**PA2956 – Radical SAM core domain-containing protein, Pseudomonas aeruginosa**

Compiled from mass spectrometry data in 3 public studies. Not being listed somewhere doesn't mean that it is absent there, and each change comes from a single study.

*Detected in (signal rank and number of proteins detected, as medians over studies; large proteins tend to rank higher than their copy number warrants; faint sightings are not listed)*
cultured cells — #2600 of 3800 (1 study)

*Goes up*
Pseudomonas aeruginosa cultured in LB medium to early stationary phase; oxaborole-resistant mutant 5 vs wild type: 1.9x (n=4)
Pseudomonas aeruginosa cultured in LB medium to early stationary phase; oxaborole-resistant mutant 7 vs wild type: 1.8x (n=4)
Pseudomonas aeruginosa cultured in LB medium to early stationary phase; oxaborole-resistant mutant 10 vs wild type: 1.7x (n=4)
Pseudomonas aeruginosa cultured in LB medium to early stationary phase; oxaborole-resistant mutant 11 vs wild type: 1.5x (n=4)

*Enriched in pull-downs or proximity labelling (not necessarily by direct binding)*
probe-labelled, biotin-enriched proteins from Pseudomonas aeruginosa PAO1 cells; heme probe IW02 vs DMSO: 2.4x (n=4)
probe-labelled, biotin-enriched proteins from Pseudomonas aeruginosa PAO1 cells; heme probe IW28 vs DMSO: 2.1x (n=4)